**Eeig1 (Estrogen-induced osteoclastogenesis regulator 1) in Rattus norvegicus**

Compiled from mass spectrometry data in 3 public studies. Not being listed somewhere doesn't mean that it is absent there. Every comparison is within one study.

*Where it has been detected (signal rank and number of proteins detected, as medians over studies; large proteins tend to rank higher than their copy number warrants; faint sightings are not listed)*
- INS-1 cells; #3500 of 5000 (1 study)
- INS-1E cells; #5400 of 10000 (1 study)

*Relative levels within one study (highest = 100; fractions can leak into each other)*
- fractions of INS-1E cells: cytoplasm 100, whole 49, membranes 44, nucleus 20

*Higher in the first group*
- 3D spheroid culture vs 2D monolayer culture — primary cells from DMBA-induced mammary tumours of female Wistar rats, expanded in culture — 1.7x (n=5)

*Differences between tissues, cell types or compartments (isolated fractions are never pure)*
- cytoplasm vs total lysate — Rattus norvegicus INS-1E cells — 1.5x higher (n=3)